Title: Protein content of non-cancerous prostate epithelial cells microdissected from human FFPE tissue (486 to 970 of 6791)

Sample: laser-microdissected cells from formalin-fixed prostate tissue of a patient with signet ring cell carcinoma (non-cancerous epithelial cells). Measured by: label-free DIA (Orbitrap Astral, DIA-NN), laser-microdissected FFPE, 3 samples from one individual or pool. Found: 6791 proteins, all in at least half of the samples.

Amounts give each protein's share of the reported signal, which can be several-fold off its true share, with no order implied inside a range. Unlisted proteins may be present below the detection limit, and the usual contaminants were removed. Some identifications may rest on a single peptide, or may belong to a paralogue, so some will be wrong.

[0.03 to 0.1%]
- ACTN1 (Alpha-actinin-1)
- ALYREF (THO complex subunit 4)
- AMBP (Protein AMBP)
- ANPEP (Aminopeptidase N)
- APMAP (Adipocyte plasma membrane-associated protein)
- ARCN1 (Coatomer subunit delta)
- ARL1 (ADP-ribosylation factor-like protein 1)
- ATP6V0D1 (V-type proton ATPase subunit d 1)
- AUH (Methylglutaconyl-CoA hydratase, mitochondrial)
- CALU (Calumenin)
- CAPNS1 (Calpain small subunit 1)
- CAPZA2 (F-actin-capping protein subunit alpha-2)
- CCT4 (T-complex protein 1 subunit delta)
- CCT6A (T-complex protein 1 subunit zeta)
- CCT7 (T-complex protein 1 subunit eta)
- CNP (2',3'-cyclic-nucleotide 3'-phosphodiesterase)
- COL6A1 (Collagen alpha-1(VI) chain)
- COMT (Catechol O-methyltransferase)
- COPG1 (Coatomer subunit gamma-1)
- CTNND1 (Catenin delta-1)
- DDRGK1 (DDRGK domain-containing protein 1)
- DLD (Dihydrolipoyl dehydrogenase, mitochondrial)
- EPHX2 (Bifunctional epoxide hydrolase 2)
- ESD (S-formylglutathione hydrolase)
- FLNA (Filamin-A)
- FUS (RNA-binding protein FUS)
- GOT1 (Aspartate aminotransferase, cytoplasmic)
- GSS (Glutathione synthetase)
- HNRNPH1 (Heterogeneous nuclear ribonucleoprotein H)
- HNRNPH2 (Heterogeneous nuclear ribonucleoprotein H2)
- IMMT (MICOS complex subunit MIC60)
- ITGA6 (Integrin alpha-6)
- JUP (Junction plakoglobin)
- MACROH2A2 (Core histone macro-H2A.2)
- MOGS (Mannosyl-oligosaccharide glucosidase)
- MYDGF (Myeloid-derived growth factor)
- NACA (Nascent polypeptide-associated complex subunit alpha, muscle-specific form)
- NAPA (Alpha-soluble NSF attachment protein)
- OGDH (2-oxoglutarate dehydrogenase complex component E1)
- PCBD1 (Pterin-4-alpha-carbinolamine dehydratase)
- PCK2 (Phosphoenolpyruvate carboxykinase [GTP], mitochondrial)
- PCMT1 (Protein-L-isoaspartate(D-aspartate) O-methyltransferase)
- PGLS (6-phosphogluconolactonase)
- PSMC1 (26S proteasome regulatory subunit 4)
- PTGES3 (Prostaglandin E synthase 3)
- RAB27B (Ras-related protein Rab-27B)
- RAB7A (Ras-related protein Rab-7a)
- RAP1A (Ras-related protein Rap-1A)
- RCC1 (Regulator of chromosome condensation)
- RPL10 (Large ribosomal subunit protein uL16)
- RPL23 (Large ribosomal subunit protein uL14)
- RPL24 (Large ribosomal subunit protein eL24)
- RPL30 (Large ribosomal subunit protein eL30)
- SFI1 (Protein SFI1 homolog)
- SMC3 (Structural maintenance of chromosomes protein 3)
- SNRPD2 (Small nuclear ribonucleoprotein Sm D2)
- SRP9 (Signal recognition particle 9 kDa protein)
- STIP1 (Stress-induced-phosphoprotein 1)
- SULT2B1 (Sulfotransferase 2B1)
- SYPL1 (Synaptophysin-like protein 1)
- TALDO1 (Transaldolase)
- TBCA (Tubulin-specific chaperone A)
- TFG (Protein TFG)
- TPM1 (Tropomyosin alpha-1 chain)
- TRA2B (Transformer-2 protein homolog beta)
- UBE2V2 (Ubiquitin-conjugating enzyme E2 variant 2)
- UFL1 (E3 UFM1-protein ligase 1)
- UQCRFS1 (Cytochrome b-c1 complex subunit Rieske, mitochondrial)
- VDAC1 (Non-selective voltage-gated ion channel VDAC1)

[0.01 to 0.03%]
- AARS1 (Alanine--tRNA ligase, cytoplasmic)
- ABCD3 (ATP-binding cassette sub-family D member 3)
- ABHD11 (sn-1-specific diacylglycerol lipase ABHD11)
- ACAA1 (3-ketoacyl-CoA thiolase, peroxisomal)
- ACADSB (Short/branched chain specific acyl-CoA dehydrogenase, mitochondrial)
- ACAT2 (Acetyl-CoA acetyltransferase, cytosolic)
- ACLY (ATP-citrate synthase)
- ACOT1 (Acyl-coenzyme A thioesterase 1)
- ACP1 (Low molecular weight phosphotyrosine protein phosphatase)
- ACSL3 (Fatty acid CoA ligase Acsl3)
- ACTN2 (Alpha-actinin-2)
- ACTR2 (Actin-related protein 2)
- ACTR3 (Actin-related protein 3)
- AHCYL1 (S-adenosylhomocysteine hydrolase-like protein 1)
- AIFM1 (Apoptosis-inducing factor 1, mitochondrial)
- AK1 (Adenylate kinase isoenzyme 1)
- AKR7A2 (Aflatoxin B1 aldehyde reductase member 2)
- ALAD (Delta-aminolevulinic acid dehydratase)
- ALDH7A1 (Alpha-aminoadipic semialdehyde dehydrogenase)
- ANXA11 (Annexin A11)
- ANXA4 (Annexin A4)
- AP1B1 (AP-1 complex subunit beta-1)
- AP1G1 (AP-1 complex subunit gamma-1)
- AP1M2 (AP-1 complex subunit mu-2)
- AP2M1 (AP-2 complex subunit mu)
- APCS (Serum amyloid P-component)
- APEX1 (DNA repair nuclease/redox regulator APEX1)
- API5 (Apoptosis inhibitor 5)
- ARF6 (ADP-ribosylation factor 6)
- ARFGAP3 (ADP-ribosylation factor GTPase-activating protein 3)
- ARHGAP1 (Rho GTPase-activating protein 1)
- ARL8B (ADP-ribosylation factor-like protein 8B)
- ARPC2 (Actin-related protein 2/3 complex subunit 2)
- ATIC (Bifunctional purine biosynthesis protein ATIC)
- ATP1B3 (Sodium/potassium-transporting ATPase subunit beta-3)
- ATP2A2 (Sarcoplasmic/endoplasmic reticulum calcium ATPase 2)
- ATP2A3 (Sarcoplasmic/endoplasmic reticulum calcium ATPase 3)
- ATP5MG (ATP synthase F(0) complex subunit g, mitochondrial)
- ATP5PB (ATP synthase peripheral stalk subunit b, mitochondrial)
- ATP5PD (ATP synthase peripheral stalk subunit d, mitochondrial)
- ATP6V1A (V-type proton ATPase catalytic subunit A)
- ATP6V1B2 (V-type proton ATPase subunit B, brain isoform)
- B2M (Beta-2-microglobulin)
- BANF1 (Barrier-to-autointegration factor)
- BCKDHA (2-oxoisovalerate dehydrogenase subunit alpha, mitochondrial)
- BGN (Biglycan)
- BPNT2 (Golgi-resident adenosine 3',5'-bisphosphate 3'-phosphatase)
- BTBD2 (BTB/POZ domain-containing protein 2)
- BTF3L4 (Transcription factor BTF3 homolog 4)
- BUB3 (Mitotic checkpoint protein BUB3)
- C1QBP (Complement component 1 Q subcomponent-binding protein, mitochondrial)
- CALD1 (Caldesmon)
- CAND1 (Cullin-associated NEDD8-dissociated protein 1)
- CANT1 (Soluble calcium-activated nucleotidase 1)
- CAPS (Calcyphosin)
- CAPZB (F-actin-capping protein subunit beta)
- CAST (Calpastatin)
- CCAR2 (Cell cycle and apoptosis regulator protein 2)
- CCT2 (T-complex protein 1 subunit beta)
- CCT5 (T-complex protein 1 subunit epsilon)
- CCT8 (T-complex protein 1 subunit theta)
- CDH1 (Cadherin-1)
- CDK5RAP3 (CDK5 regulatory subunit-associated protein 3)
- CFAP99 (Cilia- and flagella-associated protein 99)
- CHCHD2P9/CHCHD2 (Putative coiled-coil-helix-coiled-coil-helix domain-containing protein CHCHD2P9, mitochondrial)
- CHCHD3 (Isoform of Q9NX63, Coiled-coil-helix-coiled-coil-helix domain containing 3)
- CISD2 (CDGSH iron-sulfur domain-containing protein 2)
- CLTA (Clathrin light chain A)
- CMAS (N-acylneuraminate cytidylyltransferase)
- COASY (Bifunctional coenzyme A synthase)
- COL18A1 (Collagen alpha-1(XVIII) chain)
- COL21A1 (Collagen alpha-1(XXI) chain)
- COL4A2 (Collagen alpha-2(IV) chain)
- COL6A2 (Collagen alpha-2(VI) chain)
- COL6A3 (Collagen alpha-3(VI) chain)
- COPE (Coatomer subunit epsilon)
- CPE (Carboxypeptidase E)
- CPNE3 (Copine-3)
- CPT2 (Carnitine O-palmitoyltransferase 2, mitochondrial)
- CRAT (Carnitine O-acetyltransferase)
- CRIP2 (Cysteine-rich protein 2)
- CRYL1 (Lambda-crystallin homolog)
- CRYM (Ketimine reductase mu-crystallin)
- CSRP1 (Cysteine and glycine-rich protein 1)
- CSTB (Cystatin-B)
- CTBP2 (C-terminal-binding protein 2)
- CTSZ (Cathepsin Z)
- CTTN (Src substrate cortactin)
- CYB5R1 (NADH-cytochrome b5 reductase 1)
- CYC1 (Cytochrome c1, heme protein, mitochondrial)
- CYCS (Cytochrome c)
- CYP27A1 (Sterol 26-hydroxylase, mitochondrial)
- DARS1 (Aspartate--tRNA ligase, cytoplasmic)
- DBI (Acyl-CoA-binding protein)
- DCAKD (Dephospho-CoA kinase domain-containing protein)
- DDAH1 (N(G),N(G)-dimethylarginine dimethylaminohydrolase 1)
- DDB1 (DNA damage-binding protein 1)
- DDX1 (ATP-dependent RNA helicase DDX1)
- DDX3X (ATP-dependent RNA helicase DDX3X)
- DHX15 (ATP-dependent RNA helicase DHX15)
- DIABLO (Diablo IAP-binding mitochondrial protein)
- DLAT (Dihydrolipoyllysine-residue acetyltransferase component of pyruvate dehydrogenase complex, mitochondrial)
- DNAJC3 (DnaJ homolog subfamily C member 3)
- DNPEP (Aspartyl aminopeptidase)
- DYNC1I2 (Cytoplasmic dynein 1 intermediate chain 2)
- DYNLL2 (Dynein light chain 2, cytoplasmic)
- ECHDC2 (Enoyl-CoA hydratase domain-containing protein 2, mitochondrial)
- ECI1 (Enoyl-CoA delta isomerase 1, mitochondrial)
- ECI2 (Enoyl-CoA delta isomerase 2)
- EIF2S1 (Eukaryotic translation initiation factor 2 subunit 1)
- EIF3E (Eukaryotic translation initiation factor 3 subunit E)
- EIF4A2 (Eukaryotic initiation factor 4A-II)
- EIF4B (Eukaryotic translation initiation factor 4B)
- EIF4G1 (Eukaryotic translation initiation factor 4 gamma 1)
- EMD (Emerin)
- EMILIN1 (EMILIN-1)
- EML2 (Echinoderm microtubule-associated protein-like 2)
- ENDOD1 (Endonuclease domain-containing 1 protein)
- EPRS1 (Bifunctional glutamate/proline--tRNA ligase)
- ERH (Enhancer of rudimentary homolog)
- ETFA (Electron transfer flavoprotein subunit alpha, mitochondrial)
- EWSR1 (RNA-binding protein EWS)
- FABP3 (Fatty acid-binding protein, heart)
- FABP5 (Fatty acid-binding protein 5)
- FAM3D (Protein FAM3D)
- FAT3 (Protocadherin Fat 3)
- FAU (Ubiquitin-like FUBI-ribosomal protein eS30 fusion protein)
- FBL (rRNA 2'-O-methyltransferase fibrillarin)
- FCGBP (IgGFc-binding protein)
- FH (Fumarate hydratase, mitochondrial)
- FIS1 (Mitochondrial fission 1 protein)
- FKBP11 (Peptidyl-prolyl cis-trans isomerase FKBP11)
- FKBP3 (Peptidyl-prolyl cis-trans isomerase FKBP3)
- FKBP4 (Peptidyl-prolyl cis-trans isomerase FKBP4)
- FLOT1 (Flotillin-1)
- FLOT2 (Flotillin-2)
- FOLH1 (Glutamate carboxypeptidase 2)
- FUBP3 (Far upstream element-binding protein 3)
- FXR1 (RNA-binding protein FXR1)
- G6PD (Glucose-6-phosphate 1-dehydrogenase)
- GATC (Glutamyl-tRNA(Gln) amidotransferase subunit C, mitochondrial)
- GDI1 (Rab GDP dissociation inhibitor alpha)
- GET3 (ATPase GET3)
- GIGYF2 (GRB10-interacting GYF protein 2)
- GLG1 (Golgi apparatus protein 1)
- GLOD4 (Glyoxalase domain-containing protein 4)
- GLUD1 (Glutamate dehydrogenase 1, mitochondrial)
- GMPS (GMP synthase [glutamine-hydrolyzing])
- GNAI3 (Guanine nucleotide-binding protein G(i) subunit alpha-3)
- GNG5 (Guanine nucleotide-binding protein G(I)/G(S)/G(O) subunit gamma-5)
- GOLM1 (Golgi membrane protein 1)
- GORASP2 (Golgi reassembly-stacking protein 2)
- GSN (Gelsolin)
- GSTA1 (Glutathione S-transferase A1)
- GSTK1 (Glutathione S-transferase kappa 1)
- GSTO1 (Glutathione S-transferase omega-1)
- GSTT1 (Glutathione S-transferase theta-1)
- GUSB (Beta-glucuronidase)
- H1-10 (Histone H1.10)
- HAS1 (Hyaluronan synthase 1)
- HDAC1 (Histone deacetylase 1)
- HEBP1 (Heme-binding protein 1)
- HID1 (Protein HID1)
- HM13 (Signal peptide peptidase)
- HMGCL (Hydroxymethylglutaryl-CoA lyase, mitochondrial)
- HNRNPH3 (Heterogeneous nuclear ribonucleoprotein H3)
- HNRNPL (Heterogeneous nuclear ribonucleoprotein L)
- HNRNPUL2 (Heterogeneous nuclear ribonucleoprotein U-like protein 2)
- HPX (Hemopexin)
- HSD17B12 (Very-long-chain 3-oxoacyl-CoA reductase)
- HSDL2 (Hydroxysteroid dehydrogenase-like protein 2)
- HSPG2 (Basement membrane-specific heparan sulfate proteoglycan core protein)
- IARS2 (Isoleucine--tRNA ligase, mitochondrial)
- IGHA1 (Immunoglobulin heavy constant alpha 1)
- IGHG2 (Immunoglobulin heavy constant gamma 2)
- IGHG4 (Immunoglobulin heavy constant gamma 4)
- IGKV3-20 (Immunoglobulin kappa variable 3-20)
- IGKV3-7/IGKV3D-7/IGKV3-15 (Probable non-functional immunoglobulin kappa variable 3-7)
- ILF2 (Interleukin enhancer-binding factor 2)
- IMPDH2 (Inosine-5'-monophosphate dehydrogenase 2)
- IST1 (IST1 homolog)
- ISYNA1 (Inositol-3-phosphate synthase 1)
- ITLN1 (Intelectin-1)
- ITPRIPL2 (Inositol 1,4,5-trisphosphate receptor-interacting protein-like 2)
- KCTD14 (BTB/POZ domain-containing protein KCTD14)
- KHSRP (Far upstream element-binding protein 2)
- KPNB1 (Importin subunit beta-1)
- KTN1 (Kinectin)
- LANCL1 (Glutathione S-transferase LANCL1)
- LASP1 (LIM and SH3 domain protein 1)
- LGALS3BP (Galectin-3-binding protein)
- LGALS4 (Galectin-4)
- LONP1 (Lon protease homolog, mitochondrial)
- LRBA (Lipopolysaccharide-responsive and beige-like anchor protein)
- LRRC47 (Leucine-rich repeat-containing protein 47)
- LSM3 (U6 snRNA-associated Sm-like protein LSm3)
- LSM8 (U6 snRNA-associated Sm-like protein LSm8)
- LTA4H (Leukotriene A-4 hydrolase)
- LUM (Lumican)
- LUZP1 (Leucine zipper protein 1)
- LYPLA1 (Acyl-protein thioesterase 1)
- MAPK1 (Mitogen-activated protein kinase 1)
- MAPK13 (Mitogen-activated protein kinase 13)
- MAPRE1 (Microtubule-associated protein RP/EB family member 1)
- MAT2A (S-adenosylmethionine synthase isoform type-2)
- MAT2B (Methionine adenosyltransferase 2 subunit beta)
- MATR3 (Matrin-3)
- ME1 (NADP-dependent malic enzyme)
- MIEN1 (Migration and invasion enhancer 1)
- MRPL1 (Large ribosomal subunit protein uL1m)
- MSN (Moesin)
- MTCH2 (Mitochondrial carrier homolog 2)
- MTDH (Protein LYRIC)
- MYH14 (Myosin-14)
- MYO1B (Unconventional myosin-Ib)
- MYO1C (Unconventional myosin-Ic)
- MYOF (Myoferlin)
- NAGK (N-acetyl-D-glucosamine kinase)
- NAP1L4 (Nucleosome assembly protein 1-like 4)
- NAXE (NAD(P)H-hydrate epimerase)
- NDUFA2 (NADH dehydrogenase [ubiquinone] 1 alpha subcomplex subunit 2)
- NDUFA4 (Cytochrome c oxidase subunit NDUFA4)
- NDUFB11 (NADH dehydrogenase [ubiquinone] 1 beta subcomplex subunit 11, mitochondrial)
- NDUFB4 (NADH dehydrogenase [ubiquinone] 1 beta subcomplex subunit 4)
- NDUFS2 (NADH dehydrogenase [ubiquinone] iron-sulfur protein 2, mitochondrial)
- NDUFS3 (NADH dehydrogenase [ubiquinone] iron-sulfur protein 3, mitochondrial)
- NDUFV1 (NADH dehydrogenase [ubiquinone] flavoprotein 1, mitochondrial)
- NDUFV2 (NADH dehydrogenase [ubiquinone] flavoprotein 2, mitochondrial)
- NEDD8 (Ubiquitin-like protein NEDD8)
- NENF (Neudesin)
- NIBAN2 (Protein Niban 2)
- NME2 (Nucleoside diphosphate kinase B)
- NME3 (Nucleoside diphosphate kinase 3)
- NOP56 (Nucleolar protein 56)
- NPEPPS (Puromycin-sensitive aminopeptidase)
- NUCKS1 (Nuclear ubiquitous casein and cyclin-dependent kinase substrate 1)
- NUDT16L1 (Tudor-interacting repair regulator protein)
- NUMA1 (Nuclear mitotic apparatus protein 1)
- OSBP (Oxysterol-binding protein 1)
- OSTF1 (Osteoclast-stimulating factor 1)
- OXSR1 (Serine/threonine-protein kinase OSR1)
- PABPC1 (Polyadenylate-binding protein 1)
- PABPC3 (Polyadenylate-binding protein 3)
- PACSIN2 (Protein kinase C and casein kinase substrate in neurons protein 2)
- PAEP (Glycodelin)
- PARP1 (Poly [ADP-ribose] polymerase 1)
- PCCA (Propionyl-CoA carboxylase alpha chain, mitochondrial)
- PCCB (Propionyl-CoA carboxylase beta chain, mitochondrial)
- PDHA1 (Pyruvate dehydrogenase E1 component subunit alpha, somatic form, mitochondrial)
- PDLIM1 (PDZ and LIM domain protein 1)
- PDXK (Pyridoxal kinase)
- PFN2 (Profilin-2)
- PGAM1 (Phosphoglycerate mutase 1)
- PGD (6-phosphogluconate dehydrogenase, decarboxylating)
- PGM1 (Phosphoglucomutase-1)
- PGM2 (Phosphopentomutase)
- PGRMC2 (Membrane-associated progesterone receptor component 2)
- PLCH1 (1-phosphatidylinositol 4,5-bisphosphate phosphodiesterase eta-1)
- PLPBP (Pyridoxal phosphate homeostasis protein)
- PML (Protein PML)
- PMPCB (Mitochondrial-processing peptidase subunit beta)
- PPL (Periplakin)
- PPP1R7 (Protein phosphatase 1 regulatory subunit 7)
- PPP2CB (Serine/threonine-protein phosphatase 2A catalytic subunit beta isoform)
- PPP2R1A (Serine/threonine-protein phosphatase 2A 65 kDa regulatory subunit A alpha isoform)
- PPP3CA (Protein phosphatase 3 catalytic subunit alpha)
- PPT1 (Palmitoyl-protein thioesterase 1)
- PRAF2 (PRA1 family protein 2)
- PREB (Guanine nucleotide-exchange factor SEC12)
- PRKAR2A (cAMP-dependent protein kinase type II-alpha regulatory subunit)
- PROS1 (Isoform of P07225, Protein S)
- PRPF8 (Pre-mRNA-processing-splicing factor 8)
- PRRC1 (Protein PRRC1)
- PSAP (Prosaposin)
- PSMA2 (Proteasome subunit alpha type-2)
- PSMA3 (Proteasome subunit alpha type-3)
- PSMA5 (Proteasome subunit alpha type-5)
- PSMB1 (Proteasome subunit beta type-1)
- PSMB2 (Proteasome subunit beta type-2)
- PSMB4 (Proteasome subunit beta type-4)
- PSMC2 (26S proteasome regulatory subunit 7)
- PSMC6 (26S proteasome regulatory subunit 10B)
- PSMD13 (26S proteasome non-ATPase regulatory subunit 13)
- PSMD2 (26S proteasome non-ATPase regulatory subunit 2)
- PSMD5 (26S proteasome non-ATPase regulatory subunit 5)
- PSPC1 (Paraspeckle component 1)
- PTBP1 (Polypyrimidine tract-binding protein 1)
- PTGES (Prostaglandin E synthase)
- PURA (Transcriptional activator protein Pur-alpha)
- PYGL (Glycogen phosphorylase, liver form)
- RAB14 (Ras-related protein Rab-14)
- RAB18 (Ras-related protein Rab-18)
- RAB1A (Ras-related protein Rab-1A)
- RAB28 (Ras-related protein Rab-28)
- RAB3GAP1 (Rab3 GTPase-activating protein catalytic subunit)
- RAN (GTP-binding nuclear protein Ran)
- RARS1 (Arginine--tRNA ligase, cytoplasmic)
- RBM39 (RNA-binding protein 39)
- REEP5 (Receptor expression-enhancing protein 5)
- REEP6 (Receptor expression-enhancing protein 6)
- RHOA (Transforming protein RhoA)
- RPL11 (Large ribosomal subunit protein uL5)
- RPL13A (Large ribosomal subunit protein uL13)
- RPL14 (Large ribosomal subunit protein eL14)
- RPL17 (Large ribosomal subunit protein uL22)
- RPL27 (Large ribosomal subunit protein eL27)
- RPL3 (Large ribosomal subunit protein uL3)
- RPS24 (Small ribosomal subunit protein eS24)
- RPS5 (Small ribosomal subunit protein uS7)
- RTCB (RNA-splicing ligase RtcB homolog)
- RTRAF (RNA transcription, translation and transport factor protein)
- RUVBL2 (RuvB-like 2)
- S100A10 (Protein S100-A10)
- S100A4 (Protein S100-A4)
- SAMM50 (Sorting and assembly machinery component 50 homolog)
- SAR1A (Small COPII coat GTPase SAR1A)
- SART3 (Spliceosome associated factor 3, U4/U6 recycling protein)
- SCCPDH (Saccharopine dehydrogenase-like oxidoreductase)
- SDHA (Succinate dehydrogenase [ubiquinone] flavoprotein subunit, mitochondrial)
- SEC11A (Signal peptidase complex catalytic subunit SEC11A)
- SEC11C (Signal peptidase complex catalytic subunit SEC11C)
- SEC23B (Protein transport protein Sec23B)
- SEC24C (Protein transport protein Sec24C)
- SEC31A (Protein transport protein Sec31A)
- SEC61A1 (Protein transport protein Sec61 subunit alpha isoform 1)
- SEC61B (Protein transport protein Sec61 subunit beta)
- SELENBP1 (Methanethiol oxidase)
- SEPTIN9 (Septin-9)
- SERPINA1 (Alpha-1-antitrypsin)
- SERPINA3 (Alpha-1-antichymotrypsin)
- SERPINC1 (Antithrombin-III)
- SF3B1 (Splicing factor 3B subunit 1)
- SF3B2 (Splicing factor 3B subunit 2)
- SF3B3 (Splicing factor 3B subunit 3)
- SGSH (N-sulphoglucosamine sulphohydrolase)
- SH3BGRL (Adapter SH3BGRL)
- SHROOM3 (Protein Shroom3)
- SIPA1 (Signal-induced proliferation-associated protein 1)
- SLC25A1 (Tricarboxylate transport protein, mitochondrial)
- SLC25A13 (Electrogenic aspartate/glutamate antiporter SLC25A13, mitochondrial)
- SLC25A16 (Solute carrier family 25 member 16)
- SLC25A6 (ADP/ATP translocase 3)
- SLIRP (SRA stem-loop-interacting RNA-binding protein, mitochondrial)
- SMS (Spermine synthase)
- SNRNP200 (U5 small nuclear ribonucleoprotein 200 kDa helicase)
- SNRPB/SNRPN (Small nuclear ribonucleoprotein-associated proteins B and B')
- SNRPB2 (U2 small nuclear ribonucleoprotein B'')
- SNRPE (Small nuclear ribonucleoprotein E)
- SNRPGP15/SNRPG (Putative small nuclear ribonucleoprotein G-like protein 15)
- SNU13 (NHP2-like protein 1)
- SOD3 (Extracellular superoxide dismutase [Cu-Zn])
- SPCS2 (Signal peptidase complex subunit 2)
- SPCS3 (Signal peptidase complex subunit 3)
- SQOR (Sulfide:quinone oxidoreductase, mitochondrial)
- SRPRA (Signal recognition particle receptor subunit alpha)
- SRPRB (Signal recognition particle receptor subunit beta)
- SRRT (Serrate RNA effector molecule homolog)
- SRSF9 (Serine/arginine-rich splicing factor 9)
- SSB (Lupus La protein)
- SSH3 (Protein phosphatase Slingshot homolog 3)
- ST13 (Hsc70-interacting protein)
- STARD10 (START domain-containing protein 10)
- STAT1 (Signal transducer and activator of transcription 1-alpha/beta)
- STT3B (Dolichyl-diphosphooligosaccharide--protein glycosyltransferase subunit STT3B)
- SUCLA2 (Succinate--CoA ligase [ADP-forming] subunit beta, mitochondrial)
- SUCLG1 (Succinate--CoA ligase [ADP/GDP-forming] subunit alpha, mitochondrial)
- SUCLG2 (Succinate--CoA ligase [GDP-forming] subunit beta, mitochondrial)
- SULT1A1 (Sulfotransferase 1A1)
- SUMO1 (Small ubiquitin-related modifier 1)
- SUPT5H (Transcription elongation factor SPT5)
- SYTL1 (Synaptotagmin-like protein 1)
- TARS1 (Threonine--tRNA ligase 1, cytoplasmic)
- TAX1BP3 (Tax1-binding protein 3)
- TBCK (TBC domain-containing protein kinase-like protein)
- TECR (Very-long-chain enoyl-CoA reductase)
- TGFBI (Transforming growth factor-beta-induced protein ig-h3)
- THEM6 (Protein THEM6)
- THRAP3 (Thyroid hormone receptor-associated protein 3)
- TIAL1 (Nucleolysin TIAR)
- TICAM2/TMED7 (TIR domain-containing adapter molecule 2)
- TM9SF2 (Transmembrane 9 superfamily member 2)
- TMED2 (Transmembrane emp24 domain-containing protein 2)
- TMED5 (Transmembrane emp24 domain-containing protein 5)
- TMEM109 (Voltage-gated monoatomic cation channel TMEM109)
- TMEM205 (Transmembrane protein 205)
- TMEM30B (Cell cycle control protein 50B)
- TMX1 (Thioredoxin-related transmembrane protein 1)
- TNKS1BP1 (182 kDa tankyrase-1-binding protein)
- TOMM20 (Mitochondrial import receptor subunit TOM20 homolog)
- TOP1 (DNA topoisomerase 1)
- TOR1AIP1 (Torsin-1A-interacting protein 1)
- TP53BP1 (TP53-binding protein 1)
- TPD52L2 (Tumor protein D54)
- TPM2 (Tropomyosin beta chain)
- TRAP1 (Heat shock protein 75 kDa, mitochondrial)
- TST (Thiosulfate sulfurtransferase)
- TXNDC12 (Thioredoxin domain-containing protein 12)
- TXNDC17 (Thioredoxin domain-containing protein 17)
- TXNL1 (Thioredoxin-like protein 1)
- U2AF1 (Splicing factor U2AF 35 kDa subunit)
- U2AF2 (Splicing factor U2AF 65 kDa subunit)
- UBA2 (SUMO-activating enzyme subunit 2)
- UFM1 (Ubiquitin-fold modifier 1)
- UGDH (UDP-glucose 6-dehydrogenase)
- UGGT1 (UDP-glucose:glycoprotein glucosyltransferase 1)
- UNC80 (Protein unc-80 homolog)
- UPF1 (Regulator of nonsense transcripts 1)
- UQCRQ (Cytochrome b-c1 complex subunit 8)
- USP14 (Ubiquitin carboxyl-terminal hydrolase 14)
- UTP18 (U3 small nucleolar RNA-associated protein 18 homolog)
- VAT1 (Synaptic vesicle membrane protein VAT-1 homolog)
- VPS26A (Vacuolar protein sorting-associated protein 26A)
- VTA1 (Vacuolar protein sorting-associated protein VTA1 homolog)
- YKT6 (Synaptobrevin homolog YKT6)
- YWHAQ (14-3-3 protein theta)
- ZNF185 (Zinc finger protein 185)